**Cgnl1 Cingulin-like 1 in Rattus norvegicus**

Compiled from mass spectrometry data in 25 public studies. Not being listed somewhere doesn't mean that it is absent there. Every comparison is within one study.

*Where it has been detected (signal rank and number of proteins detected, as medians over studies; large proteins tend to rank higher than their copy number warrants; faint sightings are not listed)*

heart primordium | #1100 of 7200 (1 study)
kidney tubules | #1100 of 5900 (1 study)
kidney | #1300 of 6200 (4 studies, 970 to 1600)
glomerulus | #1300 of 6200 (1 study)
submandibular gland | #1300 of 4700 (1 study)
R28 cells | #1400 of 4200 (1 study)
primitive heart tube | #2000 of 7100 (1 study)
atrial cardiomyocytes | #2300 of 4400 (1 study)
liver | #2200 of 3700 (7 studies, 960 to 3000)
prostate | #2200 of 3900 (1 study)
lung | #3500 of 7600 (2 studies, 2600 to 4400)
cardiomyocytes | #3200 of 5500 (1 study)
neurointermediate lobe of pituitary | #3900 of 7400 (2 studies, 3100 to 4600)
right atrium | #3500 of 5700 (1 study)
left atrium | #3600 of 5600 (1 study)
heart | #4000 of 6700 (1 study)

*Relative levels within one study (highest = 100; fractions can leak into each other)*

kidney 100, lung 43, testis 20

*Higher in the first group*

colonic epithelial cells isolated from male Wistar Munich rats; bile acid diet (1% w/w, 10 days) vs control diet: 1.4x (n=5)
hippocampus of 8.5-month-old male rats; NHE6 knockout vs wild type: 1.3x (n=7)

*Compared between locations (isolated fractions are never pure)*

Rattus norvegicus; kidney vs liver: 2x higher (n=3)
Rattus norvegicus; lung vs kidney: 2.4x lower (n=4)
heart tissue of rats; right atrium vs right ventricle: 5.3x higher (n=3)
Rattus norvegicus; testis vs kidney: 5x lower (n=4)

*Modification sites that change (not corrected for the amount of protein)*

S112 phosphorylation (D4A3V5): kidney of Wistar rats; cyclosporine A (3 days) vs saline vehicle: 3.8x higher (n=4)
S112 phosphorylation (D4A3V5): kidney of Wistar rats; cyclosporine A (3 weeks) vs saline vehicle: 3.1x higher (n=4)
S261 phosphorylation (D4A3V5): kidney of Wistar rats; cyclosporine A (3 weeks) vs saline vehicle: 1.4x higher (n=4)